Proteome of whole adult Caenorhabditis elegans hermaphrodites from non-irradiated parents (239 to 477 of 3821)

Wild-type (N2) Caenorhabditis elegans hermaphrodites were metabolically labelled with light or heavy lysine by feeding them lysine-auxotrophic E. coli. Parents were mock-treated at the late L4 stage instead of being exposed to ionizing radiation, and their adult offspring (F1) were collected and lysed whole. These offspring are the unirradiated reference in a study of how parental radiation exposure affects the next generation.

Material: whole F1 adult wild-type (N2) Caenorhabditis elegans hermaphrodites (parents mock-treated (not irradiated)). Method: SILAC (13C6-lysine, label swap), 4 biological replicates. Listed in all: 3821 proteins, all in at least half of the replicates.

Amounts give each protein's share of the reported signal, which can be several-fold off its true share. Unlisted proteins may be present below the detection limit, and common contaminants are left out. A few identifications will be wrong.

| rank | gene | protein | share (%) |
| --- | --- | --- | --- |
| 239 | gdi-1 | Protein GDI-1, isoform a | 0.094 |
| 240 | F53E2.2 | Actin-depolymerizing factor 1, isoforms a/b | 0.094 |
| 241 | mup-2 | Troponin T | 0.093 |
| 242 | pck-1 | Protein PCK-1, isoform a | 0.093 |
| 243 | imb-3 | Protein IMB-3 | 0.092 |
| 244 | vab-10 | Protein VAB-10, isoform e | 0.092 |
| 245 | let-767 | Very-long-chain 3-oxooacyl-coA reductase let-767 | 0.091 |
| 246 | dhs-28 | Protein DHS-28 | 0.091 |
| 247 | got-2.2 | Aspartate aminotransferase | 0.091 |
| 248 | ifa-1 | Intermediate filament protein ifa-1 | 0.091 |
| 249 | inf-1 | Eukaryotic initiation factor 4A | 0.09 |
| 250 | gtbp-1 | Ras GTPase-activating protein-binding protein gtbp-1 | 0.09 |
| 251 | aldo-1 | Fructose-bisphosphate aldolase 1 | 0.089 |
| 252 | tpi-1 | Triosephosphate isomerase | 0.088 |
| 253 | egl-45 | Eukaryotic translation initiation factor 3 subunit A | 0.087 |
| 254 | pes-9 | Protein PES-9 | 0.086 |
| 255 | cct-6 | T-complex protein 1 subunit zeta | 0.086 |
| 256 | plp-1 | Transcriptional activator plp-1 | 0.086 |
| 257 | rps-29 | Protein RPS-29 | 0.085 |
| 258 | C32F10.8 | Protein C32F10.8, isoform a | 0.085 |
| 259 | ftt-2 | 14-3-3-like protein 2 | 0.085 |
| 260 | asp-1 | Aspartic protease 1 | 0.085 |
| 261 | vig-1 | Protein VIG-1, isoform a | 0.084 |
| 262 | ears-1 | Protein EARS-1 | 0.084 |
| 263 | sqd-1 | Protein SQD-1, isoform a | 0.083 |
| 264 | CELE_W10C8.5 | Protein W10C8.5 | 0.083 |
| 265 | vha-15 | Probable V-type proton ATPase subunit H 2 | 0.083 |
| 266 | ubq-2/ubq-1 | Ubiquitin-ribosomal protein eL40 fusion protein | 0.082 |
| 267 | CELE_T08H10.1 | Protein T08H10.1 | 0.082 |
| 268 | vha-11 | V-type proton ATPase subunit C | 0.082 |
| 269 | tars-1 | Threonine--tRNA ligase, cytoplasmic | 0.082 |
| 270 | phb-2 | Mitochondrial prohibitin complex protein 2 | 0.081 |
| 271 | oatr-1 | Probable ornithine aminotransferase, mitochondrial | 0.081 |
| 272 | fum-1 | Probable fumarate hydratase, mitochondrial | 0.08 |
| 273 | suca-1 | Succinate--CoA ligase [ADP-forming] subunit beta, mitochondrial | 0.08 |
| 274 | pud-2.1 | Protein PUD-2.1 | 0.08 |
| 275 | eif-3.C | Eukaryotic translation initiation factor 3 subunit C | 0.079 |
| 276 | rps-26 | Small ribosomal subunit protein eS26 | 0.079 |
| 277 | hpd-1 | 4-hydroxyphenylpyruvate dioxygenase | 0.077 |
| 278 | hip-1 | Protein HIP-1 | 0.077 |
| 279 | ret-1 | Reticulon-like protein | 0.076 |
| 280 | CELE_Y22D7AL.10 | Protein Y22D7AL.10 | 0.076 |
| 281 | eif-3.B | Eukaryotic translation initiation factor 3 subunit B | 0.076 |
| 282 | ogdh-1 | 2-oxoglutarate dehydrogenase, mitochondrial | 0.076 |
| 283 | ZC434.8 | Probable arginine kinase ZC434.8 | 0.075 |
| 284 | nucl-1 | Nucleolin homolog 1 | 0.075 |
| 285 | sars-1 | Probable serine--tRNA ligase, cytoplasmic | 0.075 |
| 286 | pas-5 | Proteasome subunit alpha type-5 | 0.074 |
| 287 | rpl-23A.1 | Large ribosomal subunit protein uL23A | 0.074 |
| 288 | rpl-37.2 | Large ribosomal subunit protein eL37 | 0.073 |
| 289 | nuo-5 | Protein NUO-5, isoform a | 0.073 |
| 290 | acs-4 | Protein ACS-4 | 0.073 |
| 291 | snu-13 | Small nuclear ribonucleoprotein associated homolog 13 | 0.072 |
| 292 | ctsa-1.1 | Serine carboxypeptidase ctsa-1.1 | 0.072 |
| 293 | unc-70 | Protein UNC-70, isoform d | 0.072 |
| 294 | cpn-1 | CPN-1 | 0.072 |
| 295 | qars-1 | Probable glutamine--tRNA ligase | 0.072 |
| 296 | rpl-11.2 | Large ribosomal subunit protein uL5B | 0.071 |
| 297 | mars-1 | Methionine--tRNA ligase, cytoplasmic | 0.071 |
| 298 | hrp-2 | Protein HRP-2, isoform a | 0.071 |
| 299 | rpl-31 | Large ribosomal subunit protein eL31 | 0.07 |
| 300 | mua-6 | Intermediate filament protein ifa-2 | 0.07 |
| 301 | pdi-6 | Protein disulfide-isomerase A6 homolog | 0.07 |
| 302 | lars-1 | Leucine--tRNA ligase | 0.07 |
| 303 | pod-2 | Protein POD-2, isoform a | 0.07 |
| 304 | dlat-1 | Dihydrolipoyllysine-residue acetyltransferase component of pyruvate dehydrogenase complex, mitochondrial | 0.069 |
| 305 | acbp-1 | Acyl-CoA-binding protein homolog 1 | 0.069 |
| 306 | pfn-1 | Profilin-1 | 0.069 |
| 307 | tcc-1 | Protein TCC-1 | 0.068 |
| 308 | CELE_F49E2.5 | Protein F49E2.5, isoform a | 0.068 |
| 309 | gsr-1 | Glutathione reductase, mitochondrial | 0.068 |
| 310 | calu-1 | Calumenin-like protein | 0.068 |
| 311 | fkb-6 | Protein FKB-6 | 0.068 |
| 312 | pgl-1 | Guanyl-specific ribonuclease pgl-1 | 0.067 |
| 313 | rpt-1 | 26S proteasome regulatory subunit 7 | 0.067 |
| 314 | CELE_Y39G10AR.8 | Protein Y39G10AR.8 | 0.067 |
| 315 | pud-1.2 | Protein PUD-1.1 | 0.067 |
| 316 | fbp-1 | Fructose-1,6-bisphosphatase | 0.066 |
| 317 | rpn-5 | Protein RPN-5 | 0.066 |
| 318 | CELE_Y71F9AL.9 | Protein Y71F9AL.9 | 0.066 |
| 319 | his-1 | Histone H4 | 0.066 |
| 320 | glrx-21 | Protein GLRX-21, isoform a | 0.065 |
| 321 | asb-1 | ATP synthase F(0) complex subunit B1, mitochondrial | 0.065 |
| 322 | lbp-9 | Fatty acid-binding protein homolog 9 | 0.064 |
| 323 | ifg-1 | Protein IFG-1, isoform c | 0.064 |
| 324 | acp-6 | Protein ACP-6 | 0.064 |
| 325 | erm-1 | Moesin/ezrin/radixin homolog 1 | 0.063 |
| 326 | isp-1 | Cytochrome b-c1 complex subunit Rieske, mitochondrial | 0.062 |
| 327 | pars-1 | Protein PARS-1, isoform a | 0.061 |
| 328 | ran-1 | GTP-binding nuclear protein ran-1 | 0.061 |
| 329 | T25B9.9 | 6-phosphogluconate dehydrogenase, decarboxylating | 0.06 |
| 330 | dhs-25 | Protein DHS-25 | 0.06 |
| 331 | cyn-3 | Peptidyl-prolyl cis-trans isomerase 3 | 0.06 |
| 332 | ftn-2 | Ferritin | 0.06 |
| 333 | rme-1 | Protein RME-1, isoform a | 0.06 |
| 334 | got-1.2 | Aspartate aminotransferase, cytoplasmic | 0.06 |
| 335 | mig-6 | Papilin | 0.06 |
| 336 | rmd-2 | Protein RMD-2, isoform c | 0.059 |
| 337 | cwf-19L2 | CWF19-like protein 2 homolog | 0.059 |
| 338 | CELE_Y37E3.17 | Protein Y37E3.17, isoform a | 0.059 |
| 339 | mai-2 | ATPase inhibitor mai-2, mitochondrial | 0.058 |
| 340 | acdh-12 | Protein ACDH-12, isoform a | 0.058 |
| 341 | CELE_F54D5.12 | Protein F54D5.12 | 0.058 |
| 342 | kat-1 | Acetyl-CoA acetyltransferase homolog, mitochondrial | 0.057 |
| 343 | sti-1 | Stress-induced-phosphoprotein 1 | 0.057 |
| 344 | csr-1 | Protein CSR-1, isoform a | 0.057 |
| 345 | let-754 | Adenylate kinase | 0.057 |
| 346 | C35B1.5 | Protein C35B1.5 | 0.057 |
| 347 | his-11/his-4 | Histone H2B 1 | 0.056 |
| 348 | cyc-1 | Protein CYC-1 | 0.056 |
| 349 | C28H8.3 | Uncharacterized helicase C28H8.3 | 0.056 |
| 350 | ifet-1 | Translational repressor ifet-1 | 0.056 |
| 351 | abcf-2 | Protein ABCF-2 | 0.055 |
| 352 | dpyd-1 | Dihydropyrimidine dehydrogenase [NADP(+)] | 0.055 |
| 353 | paa-1 | Probable serine/threonine-protein phosphatase PP2A regulatory subunit | 0.055 |
| 354 | gpx-2 | Glutathione peroxidase 2 | 0.055 |
| 355 | CELE_R12C12.1 | Protein R12C12.1, isoform a | 0.055 |
| 356 | hsp-4 | Endoplasmic reticulum chaperone BiP homolog | 0.054 |
| 357 | aars-2 | Alanine--tRNA ligase, cytoplasmic | 0.054 |
| 358 | cif-1 | COP9/Signalosome and eIF3 complex-shared subunit 1 | 0.054 |
| 359 | vha-10 | Probable V-type proton ATPase subunit G | 0.054 |
| 360 | CELE_F59C6.5 | Protein F59C6.5 | 0.054 |
| 361 | CELE_T08G11.1 | Protein T08G11.1, isoform a | 0.054 |
| 362 | hel-1 | Spliceosome RNA helicase DDX39B homolog | 0.054 |
| 363 | immt-1 | MICOS complex subunit MIC60-1 | 0.054 |
| 364 | wago-1 | Argonaute protein wago-1 | 0.054 |
| 365 | CELE_F44E7.4 | Protein F44E7.4, isoform b | 0.053 |
| 366 | rpl-29 | Protein RPL-29, isoform a | 0.053 |
| 367 | cpt-2 | Protein CPT-2, isoform a | 0.053 |
| 368 | iars-1 | Isoleucine--tRNA ligase, cytoplasmic | 0.052 |
| 369 | ipgm-1 | 2,3-bisphosphoglycerate-independent phosphoglycerate mutase | 0.052 |
| 370 | gcn-1 | Protein GCN-1 | 0.051 |
| 371 | nuo-4 | Protein NUO-4, isoform a | 0.051 |
| 372 | mccc-1 | Protein MCCC-1 | 0.051 |
| 373 | epi-1 | Laminin-like protein epi-1 | 0.051 |
| 374 | hadb-1 | Probable 3-ketoacyl-CoA thiolase | 0.051 |
| 375 | CELE_Y47G6A.15 | Protein Y47G6A.15 | 0.051 |
| 376 | gpdh-2 | Probable glycerol-3-phosphate dehydrogenase 2 | 0.05 |
| 377 | nasp-2 | Protein NASP-2 | 0.05 |
| 378 | lsy-22 | Protein LSY-22, isoform b | 0.05 |
| 379 | plin-1 | Perilipin-1 homolog | 0.05 |
| 380 | fat-2 | Delta(12) fatty acid desaturase fat-2 | 0.05 |
| 381 | atad-3 | ATPase family AAA domain-containing protein 3 | 0.05 |
| 382 | dhc-1 | Dynein heavy chain, cytoplasmic | 0.05 |
| 383 | glp-4 | Valine--tRNA ligase | 0.05 |
| 384 | pmt-1 | Phosphoethanolamine N-methyltransferase 1 | 0.05 |
| 385 | gars-1 | Glycine--tRNA ligase | 0.05 |
| 386 | alh-4 | Aldehyde dehydrogenase | 0.05 |
| 387 | pyk-1 | Pyruvate kinase | 0.049 |
| 388 | CELE_ZK6.11 | Protein ZK6.11, isoform b | 0.049 |
| 389 | nars-1 | Asparagine--tRNA ligase, cytoplasmic | 0.049 |
| 390 | his-74 | Histone H3.3-like type 2 | 0.049 |
| 391 | CELE_F45D11.15 | Protein F45D11.15 | 0.049 |
| 392 | copa-1 | Coatomer subunit alpha | 0.049 |
| 393 | C42D4.1 | Protein C42D4.1 | 0.048 |
| 394 | npp-9 | Protein NPP-9, isoform a | 0.048 |
| 395 | cey-4 | Protein CEY-4 | 0.048 |
| 396 | CELE_Y105E8B.5 | Protein Y105E8B.5 | 0.048 |
| 397 | cdc-48.1 | Transitional endoplasmic reticulum ATPase homolog 1 | 0.048 |
| 398 | F09E5.3 | Putative deoxyribose-phosphate aldolase | 0.048 |
| 399 | copb-2 | Probable coatomer subunit beta' | 0.048 |
| 400 | CELE_R02D3.1 | Protein R02D3.1, isoform a | 0.048 |
| 401 | gpi-1 | Glucose-6-phosphate isomerase | 0.048 |
| 402 | sucl-1 | Succinate--CoA ligase [ADP/GDP-forming] subunit alpha, mitochondrial | 0.048 |
| 403 | dct-18 | Protein DCT-18 | 0.047 |
| 404 | sucg-1 | Succinate--CoA ligase [GDP-forming] subunit beta, mitochondrial | 0.047 |
| 405 | CELE_K08E3.5 | Protein K08E3.5, isoform f | 0.047 |
| 406 | C23G10.2 | RutC family protein C23G10.2 | 0.047 |
| 407 | alh-6 | Protein ALH-6, isoform a | 0.047 |
| 408 | dars-1 | Aspartate--tRNA ligase, cytoplasmic | 0.047 |
| 409 | pas-1 | Proteasome subunit alpha type-6 | 0.047 |
| 410 | ddx-17 | Protein DDX-17, isoform a | 0.047 |
| 411 | clik-2 | Calponin-like protein clik-2 | 0.046 |
| 412 | sams-4 | Probable S-adenosylmethionine synthase 4 | 0.046 |
| 413 | pdha-1 | Probable pyruvate dehydrogenase E1 component subunit alpha, mitochondrial | 0.046 |
| 414 | dpt-1 | Protein DPT-1, isoform a | 0.046 |
| 415 | clu-1 | Clustered mitochondria protein homolog | 0.045 |
| 416 | ribo-1 | Dolichyl-diphosphooligosaccharide--protein glycosyltransferase subunit 1 | 0.045 |
| 417 | ifc-2 | Intermediate filament protein ifc-2 | 0.045 |
| 418 | adss-1 | Adenylosuccinate synthetase | 0.045 |
| 419 | kin-2 | cAMP-dependent protein kinase regulatory subunit | 0.045 |
| 420 | phf-10 | Protein PHF-10, isoform b | 0.045 |
| 421 | sdha-1 | Succinate dehydrogenase [ubiquinone] flavoprotein subunit, mitochondrial | 0.044 |
| 422 | pas-4 | Proteasome subunit alpha type-7 | 0.044 |
| 423 | rars-1 | Probable arginine--tRNA ligase, cytoplasmic | 0.044 |
| 424 | tpp-2 | Tripeptidyl-peptidase 2 | 0.044 |
| 425 | mca-3 | Calcium-transporting ATPase | 0.044 |
| 426 | cars-1 | Protein CARS-1, isoform c | 0.044 |
| 427 | glh-1 | ATP-dependent RNA helicase glh-1 | 0.044 |
| 428 | CELE_Y43F8B.1 | Protein Y43F8B.1, isoform e | 0.043 |
| 429 | chdp-1 | Calponin homology domain-containing protein | 0.043 |
| 430 | pas-3 | Proteasome subunit alpha type-4 | 0.043 |
| 431 | lec-3 | 32 kDa beta-galactoside-binding lectin lec-3 | 0.043 |
| 432 | sec-23 | Protein SEC-23 | 0.043 |
| 433 | B0250.5 | Probable 3-hydroxyisobutyrate dehydrogenase, mitochondrial | 0.043 |
| 434 | nkb-3 | Probable sodium/potassium-transporting ATPase subunit beta-3 | 0.043 |
| 435 | rpt-3 | Probable 26S proteasome regulatory subunit 6B | 0.043 |
| 436 | C05C10.3 | Probable succinyl-CoA:3-ketoacid coenzyme A transferase, mitochondrial | 0.042 |
| 437 | cand-1 | Cullin-associated NEDD8-dissociated protein 1 | 0.042 |
| 438 | CELE_T02G5.7 | Protein T02G5.7 | 0.042 |
| 439 | nra-4 | Nicotinic receptor-associated protein 4 | 0.042 |
| 440 | lec-5 | Galectin | 0.042 |
| 441 | ubh-4 | Ubiquitin carboxyl-terminal hydrolase ubh-4 | 0.042 |
| 442 | C30G12.2 | Protein C30G12.2 | 0.041 |
| 443 | copg-1 | Probable coatomer subunit gamma | 0.041 |
| 444 | cct-7 | Protein CCT-7, isoform a | 0.041 |
| 445 | elo-1 | Long chain fatty acid elongase 1 | 0.041 |
| 446 | gst-1 | Glutathione S-transferase P | 0.041 |
| 447 | let-805 | Myotactin form B | 0.041 |
| 448 | CELE_ZC247.1 | Protein ZC247.1 | 0.041 |
| 449 | erfa-3 | Protein ERFA-3, isoform a | 0.041 |
| 450 | gcst-1 | Aminomethyltransferase | 0.041 |
| 451 | rpn-2 | 26S proteasome non-ATPase regulatory subunit 1 | 0.04 |
| 452 | atn-1 | Protein ATN-1, isoform a | 0.04 |
| 453 | unc-52 | Basement membrane proteoglycan | 0.04 |
| 454 | rpt-5 | 26S protease regulatory subunit 6A | 0.04 |
| 455 | clic-1 | Protein CLIC-1 | 0.04 |
| 456 | asp-6 | Aspartic protease 6 | 0.04 |
| 457 | nduv-2 | Probable NADH dehydrogenase [ubiquinone] flavoprotein 2, mitochondrial | 0.04 |
| 458 | prdx-3 | Probable peroxiredoxin prdx-3 | 0.04 |
| 459 | vha-14 | V-type proton ATPase subunit D | 0.039 |
| 460 | ugt-22 | Protein UGT-22 | 0.039 |
| 461 | CELE_D2096.11 | Protein D2096.11 | 0.039 |
| 462 | adh-1 | Alcohol dehydrogenase 1 | 0.039 |
| 463 | lam-1 | Protein LAM-1, isoform a | 0.039 |
| 464 | bckd-1A | 2-oxoisovalerate dehydrogenase subunit alpha, mitochondrial | 0.039 |
| 465 | rpn-7 | 26S proteasome non-ATPase regulatory subunit 6 | 0.039 |
| 466 | AC3.5 | Aminopeptidase-like protein AC3.5 | 0.039 |
| 467 | vha-6 | V-type proton ATPase 116 kDa subunit a 3 | 0.039 |
| 468 | vha-16 | Protein VHA-16 | 0.039 |
| 469 | CELE_Y53G8AL.2 | Protein Y53G8AL.2 | 0.039 |
| 470 | nmy-2 | Protein NMY-2 | 0.038 |
| 471 | pbs-7 | Protein PBS-7 | 0.038 |
| 472 | rpn-3 | 26S proteasome non-ATPase regulatory subunit 3 | 0.038 |
| 473 | CELE_T13F3.6 | Protein T13F3.6 | 0.038 |
| 474 | CELE_K07E3.4 | Protein K07E3.4, isoform a | 0.038 |
| 475 | unc-60 | Actin-depolymerizing factor 2, isoform c | 0.038 |
| 476 | CELE_Y38E10A.22 | Protein Y38E10A.22, isoform a | 0.038 |
| 477 | trap-1 | Protein TRAP-1 | 0.038 |